# Metabolites in vehicle-treated human BT-474 breast cancer cells (HILIC, negative mode)

BT-474 is a human breast cancer cell line. Here the cells were grown in RPMI-1640 with dialysed serum, given only the DMSO vehicle for 24 h, and extracted with cold 80% methanol. A targeted panel of organic acids, amino acids, cofactors and acyl-CoAs was measured by HILIC mass spectrometry in negative ion mode.

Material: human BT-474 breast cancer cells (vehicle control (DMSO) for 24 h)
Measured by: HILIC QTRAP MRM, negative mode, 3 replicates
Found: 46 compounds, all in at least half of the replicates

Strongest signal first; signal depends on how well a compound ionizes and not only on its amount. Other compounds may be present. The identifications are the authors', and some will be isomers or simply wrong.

Glutamic acid
Taurine
Malic acid
Aspartic acid
Alanine
Arginine
NAD+
Asparagine
Glucose
2-Oxoglutaric acid
Phenylalanine
myo-Inositol
Palmitic acid
Fumaric acid
Butyric acid
Succinic acid
Pyruvic acid
Lactic acid
FAD
Acetyl-CoA
Coenzyme A
NADH
Cystine
GSSG
Palmitoleic acid
Butyryl-CoA
Myristic acid
Cysteine
Palmitoyl-CoA
Stearic acid
NADPH
Ascorbic acid
Oleoyl-CoA
Citrulline
Folic acid
HMG-CoA
Palmitoleoyl-CoA
Uric acid
Oxaloacetic acid
Malonyl-CoA
Myristoyl-CoA
Succinyl-CoA
Propionyl-CoA
Lauroyl-CoA
Octanoyl-CoA
Riboflavin

Glutamate, taurine, malate and aspartate give the strongest signals, and acyl-CoAs are among the weakest. Detector response differs a lot between compounds, so the order reflects signal strength as much as concentration.